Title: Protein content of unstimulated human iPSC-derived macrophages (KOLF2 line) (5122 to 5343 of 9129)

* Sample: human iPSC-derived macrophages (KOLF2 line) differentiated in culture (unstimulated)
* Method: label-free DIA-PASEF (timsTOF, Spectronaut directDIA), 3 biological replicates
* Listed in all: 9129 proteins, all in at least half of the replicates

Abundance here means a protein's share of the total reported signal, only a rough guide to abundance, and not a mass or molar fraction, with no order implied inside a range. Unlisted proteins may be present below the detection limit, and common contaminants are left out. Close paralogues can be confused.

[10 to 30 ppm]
* AACS (Acetoacetyl-CoA synthetase)
* ABCG1 (ATP-binding cassette sub-family G member 1)
* ABHD2 (Monoacylglycerol lipase ABHD2)
* ACTR8 (Actin-related protein 8)
* ACYP1 (Acylphosphatase-1)
* ADCK1 (AarF domain-containing protein kinase 1)
* ALKBH3 (Alpha-ketoglutarate-dependent dioxygenase alkB homolog 3)
* ANAPC15 (Anaphase-promoting complex subunit 15)
* AP3M2 (AP-3 complex subunit mu-2)
* APOBEC3F (DNA dC->dU-editing enzyme APOBEC-3F)
* ARB2A (Cotranscriptional regulator ARB2A)
* ASCC1 (Activating signal cointegrator 1 complex subunit 1)
* ATG5 (Autophagy protein 5)
* ATXN2 (Ataxin-2)
* AUH (Methylglutaconyl-CoA hydratase, mitochondrial)
* B3GNT2 (N-acetyllactosaminide beta-1,3-N-acetylglucosaminyltransferase 2)
* BLOC1S4 (Biogenesis of lysosome-related organelles complex 1 subunit 4)
* BOLA3 (BolA-like protein 3)
* BUB1B (Mitotic checkpoint serine/threonine-protein kinase BUB1 beta)
* C17orf75 (Protein Njmu-R1)
* C19orf25 (UPF0449 protein C19orf25)
* C1orf50 (Uncharacterized protein C1orf50)
* CAMK2G (Calcium/calmodulin-dependent protein kinase type II subunit gamma)
* CCDC168 (Leucine-rich repeat transmembrane protein CCDC168)
* CCDC51 (Mitochondrial potassium channel)
* CCNB1 (G2/mitotic-specific cyclin-B1)
* CCNH (Cyclin-H)
* CD82 (CD82 antigen)
* CD99L2 (CD99 antigen-like protein 2)
* CDC16 (Cell division cycle protein 16 homolog)
* CDC27 (Cell division cycle protein 27 homolog)
* CDK2 (Cyclin-dependent kinase 2)
* CDK2AP1 (Cyclin-dependent kinase 2-associated protein 1)
* CDK6 (Cyclin-dependent kinase 6)
* CEBPZ (CCAAT/enhancer-binding protein zeta)
* CENPB (Major centromere autoantigen B)
* CEP41 (Centrosomal protein of 41 kDa)
* CETN2 (Centrin-2)
* CHIT1 (Chitotriosidase-1)
* CHMP3 (Charged multivesicular body protein 3)
* CIAO3 (Cytosolic iron-sulfur assembly component 3)
* CLCN6 (H(+)/Cl(-) exchange transporter 6)
* CNIH1 (Protein cornichon homolog 1)
* CNK3/IPCEF1/IPCEF1 (CNK3/IPCEF1 fusion protein)
* CNTNAP1 (Contactin-associated protein 1)
* COA5 (Cytochrome c oxidase assembly factor 5)
* COG8 (Conserved oligomeric Golgi complex subunit 8)
* COX16 (Cytochrome c oxidase assembly protein COX16 homolog, mitochondrial)
* CTDSPL2 (CTD small phosphatase-like protein 2)
* CTTNBP2NL (CTTNBP2 N-terminal-like protein)
* CYSTM1 (Cysteine-rich and transmembrane domain-containing protein 1)
* DENND4A (C-myc promoter-binding protein)
* DIRAS2 (GTP-binding protein Di-Ras2)
* DNLZ (DNL-type zinc finger protein)
* DPY19L1 (Protein C-mannosyl-transferase DPY19L1)
* DTNBP1 (Dysbindin)
* EIF4E2 (Eukaryotic translation initiation factor 4E type 2)
* EML6 (Echinoderm microtubule-associated protein-like 6)
* ERC1 (ELKS/Rab6-interacting/CAST family member 1)
* EXOG (Nuclease EXOG, mitochondrial)
* EXOSC5 (Exosome complex component RRP46)
* FARP1 (FERM, ARHGEF and pleckstrin domain-containing protein 1)
* FASTKD5 (FAST kinase domain-containing protein 5, mitochondrial)
* FBXO22 (F-box only protein 22)
* FHIP2A (FHF complex subunit HOOK interacting protein 2A)
* FRMD4B (FERM domain-containing protein 4B)
* GABPA (GA-binding protein alpha chain)
* GALNT4 (Polypeptide N-acetylgalactosaminyltransferase 4)
* GATB (Glutamyl-tRNA(Gln) amidotransferase subunit B, mitochondrial)
* GIGYF1 (GRB10-interacting GYF protein 1)
* GNPDA2 (Glucosamine-6-phosphate deaminase 2)
* GPAT3 (Glycerol-3-phosphate acyltransferase 3)
* GPLD1 (Phosphatidylinositol-glycan-specific phospholipase D)
* GPN3 (GPN-loop GTPase 3)
* GRK6 (G protein-coupled receptor kinase 6)
* GSDME (Gasdermin-E)
* GSTM3 (Glutathione S-transferase Mu 3)
* GTF3C3 (General transcription factor 3C polypeptide 3)
* HACL1 (2-hydroxyacyl-CoA lyase 1)
* HAUS4 (HAUS augmin-like complex subunit 4)
* HIF1AN (Hypoxia-inducible factor 1-alpha inhibitor)
* HIP1 (Huntingtin-interacting protein 1)
* HMGN3 (High mobility group nucleosome-binding domain-containing protein 3)
* HPSE (Heparanase)
* HSPA14 (Heat shock 70 kDa protein 14)
* IFNGR1 (Interferon gamma receptor 1)
* IL6ST (Interleukin-6 receptor subunit beta)
* IRF2 (Interferon regulatory factor 2)
* ITPRID2 (Protein ITPRID2)
* ITSN2 (Intersectin-2)
* KDM4A (Lysine-specific demethylase 4A)
* LGALS12 (Galectin-12)
* LILRA5 (Leukocyte immunoglobulin-like receptor subfamily A member 5)
* LIN28B (Protein lin-28 homolog B)
* LRWD1 (Leucine-rich repeat and WD repeat-containing protein 1)
* LYAR (Cell growth-regulating nucleolar protein)
* MACO1 (Macoilin)
* MAGED2 (Melanoma-associated antigen D2)
* MAN1C1 (Mannosyl-oligosaccharide 1,2-alpha-mannosidase IC)
* MAN2A2 (Alpha-mannosidase 2x)
* MARS2 (Methionine--tRNA ligase, mitochondrial)
* MAX (Protein max)
* MB21D2 (Nucleotidyltransferase MB21D2)
* MCC (Colorectal mutant cancer protein)
* MED25 (Mediator of RNA polymerase II transcription subunit 25)
* MEST (Mesoderm-specific transcript homolog protein)
* METTL15 (12S rRNA N(4)-cytidine methyltransferase METTL15)
* MFGE8 (Lactadherin)
* MFN1 (Mitofusin-1)
* MICU1 (Calcium uptake protein 1, mitochondrial)
* MINDY3 (Ubiquitin carboxyl-terminal hydrolase MINDY-3)
* MMP2 (72 kDa type IV collagenase)
* MOCS3 (Adenylyltransferase and sulfurtransferase MOCS3)
* MPC1 (Mitochondrial pyruvate carrier 1)
* MPZL1 (Myelin protein zero-like protein 1)
* MRAS (Ras-related protein M-Ras)
* MRPL33 (Large ribosomal subunit protein bL33m)
* MRPL42 (Large ribosomal subunit protein mL42)
* MS4A6A (Membrane-spanning 4-domains subfamily A member 6A)
* MSMO1 (Methylsterol monooxygenase 1)
* MTRR (Methionine synthase reductase)
* MYH7B (Myosin-7B)
* MYO1D (Unconventional myosin-Id)
* NBEA (Neurobeachin)
* NCK2 (Cytoplasmic protein NCK2)
* NDRG2 (Protein NDRG2)
* NEBL (Nebulette)
* NELFCD (Negative elongation factor C/D)
* NSUN6 (tRNA (cytosine(72)-C(5))-methyltransferase NSUN6)
* NUDT2 (Bis(5'-nucleosyl)-tetraphosphatase [asymmetrical])
* NUDT6 (Nucleoside diphosphate-linked moiety X motif 6)
* NUP42 (Nucleoporin NUP42)
* NXT2 (NTF2-related export protein 2)
* P4HTM (Transmembrane prolyl 4-hydroxylase)
* PACS1 (Phosphofurin acidic cluster sorting protein 1)
* PARP10 (Protein mono-ADP-ribosyltransferase PARP10)
* PDSS2 (All trans-polyprenyl-diphosphate synthase PDSS2)
* PEF1 (Peflin)
* PHF6 (PHD finger protein 6)
* PI4K2B (Phosphatidylinositol 4-kinase type 2-beta)
* PIAS2 (E3 SUMO-protein ligase PIAS2)
* PLXNA2 (Plexin-A2)
* POGLUT2 (Protein O-glucosyltransferase 2)
* POLR2E (DNA-directed RNA polymerases I, II, and III subunit RPABC1)
* POLR2G (DNA-directed RNA polymerase II subunit RPB7)
* POLR3F (DNA-directed RNA polymerase III subunit RPC6)
* PPP1R12C (Protein phosphatase 1 regulatory subunit 12C)
* PTEN (Phosphatidylinositol 3,4,5-trisphosphate 3-phosphatase and dual-specificity protein phosphatase PTEN)
* PUS7 (Pseudouridylate synthase 7 homolog)
* PXDN (Peroxidasin homolog)
* RAB30 (Ras-related protein Rab-30)
* RAB39B (Ras-related protein Rab-39B)
* RASA4 (Ras GTPase-activating protein 4)
* RBBP5 (Retinoblastoma-binding protein 5)
* RBM6 (RNA-binding protein 6)
* REEP4 (Receptor expression-enhancing protein 4)
* REXO2 (Oligoribonuclease, mitochondrial)
* RGL2 (Ral guanine nucleotide dissociation stimulator-like 2)
* RHBDD2 (Rhomboid domain-containing protein 2)
* RIN3 (Ras and Rab interactor 3)
* RIOK1 (Serine/threonine-protein kinase RIO1)
* RNF121 (E3 ubiquitin ligase RNF121)
* RNF166 (E3 ubiquitin-protein ligase RNF166)
* RNF167 (E3 ubiquitin-protein ligase RNF167)
* RNF40 (E3 ubiquitin-protein ligase BRE1B)
* RPP21 (Ribonuclease P protein subunit p21)
* RRP8 (Ribosomal RNA-processing protein 8)
* RUBCN (Run domain Beclin-1-interacting and cysteine-rich domain-containing protein)
* SAAL1 (Protein SAAL1)
* SAP30BP (SAP30-binding protein)
* SBNO1 (Protein strawberry notch homolog 1)
* SFT2D2 (Vesicle transport protein SFT2B)
* SIGLEC5 (Sialic acid-binding Ig-like lectin 5)
* SIGLEC9 (Sialic acid-binding Ig-like lectin 9)
* SLC25A16 (Solute carrier family 25 member 16)
* SLC43A2 (Large neutral amino acids transporter small subunit 4)
* SLC4A8 (Electroneutral sodium bicarbonate exchanger 1)
* SLC6A6 (Sodium- and chloride-dependent taurine transporter)
* SNX24 (Sorting nexin-24)
* SORBS3 (Vinexin)
* SRPK1 (SRSF protein kinase 1)
* ST3GAL1 (CMP-N-acetylneuraminate-beta-galactosamide-alpha-2,3-sialyltransferase 1)
* ST6GAL1 (Beta-galactoside alpha-2,6-sialyltransferase 1)
* STAG1 (Cohesin subunit SA-1)
* STK25 (Serine/threonine-protein kinase 25)
* STK38L (Serine/threonine-protein kinase 38-like)
* SUGP1 (SURP and G-patch domain-containing protein 1)
* TAB1 (TGF-beta-activated kinase 1 and MAP3K7-binding protein 1)
* TAF1 (Transcription initiation factor TFIID subunit 1)
* TAF8 (Transcription initiation factor TFIID subunit 8)
* TAP2 (Antigen peptide transporter 2)
* TBC1D9 (TBC1 domain family member 9)
* TBPL1 (TATA box-binding protein-like 1)
* TIMM44 (Mitochondrial import inner membrane translocase subunit TIM44)
* TM6SF1 (Transmembrane 6 superfamily member 1)
* TMA16 (Translation machinery-associated protein 16)
* TMEM132A (Transmembrane protein 132A)
* TMEM177 (Transmembrane protein 177)
* TMEM19 (Transmembrane protein 19)
* TMEM38B (Trimeric intracellular cation channel type B)
* TMEM87A (Transmembrane protein 87A)
* TMPPE (Transmembrane protein with metallophosphoesterase domain)
* TRAPPC11 (Trafficking protein particle complex subunit 11)
* TRAPPC2/TRAPPC2B (Trafficking protein particle complex subunit 2)
* TRMT61B (tRNA (adenine(58)-N(1))-methyltransferase, mitochondrial)
* TSR2 (Pre-rRNA-processing protein TSR2 homolog)
* TTC27 (Tetratricopeptide repeat protein 27)
* TUBGCP3 (Gamma-tubulin complex component 3)
* TXNDC9 (Thioredoxin domain-containing protein 9)
* UQCC2 (Ubiquinol-cytochrome c reductase complex assembly factor 2)
* UQCC6 (Ubiquinol-cytochrome c reductase complex assembly factor 6)
* USF1 (Upstream stimulatory factor 1)
* UXT (Protein UXT)
* VAT1L (Synaptic vesicle membrane protein VAT-1 homolog-like)
* VRK2 (Serine/threonine-protein kinase VRK2)
* WASHC3 (WASH complex subunit 3)
* WBP4 (WW domain-binding protein 4)
* WDR13 (WD repeat-containing protein 13)
* WDR45B (WD repeat domain phosphoinositide-interacting protein 3)
* WDR74 (WD repeat-containing protein 74)
* YEATS4 (YEATS domain-containing protein 4)
* ZNF830 (Zinc finger protein 830)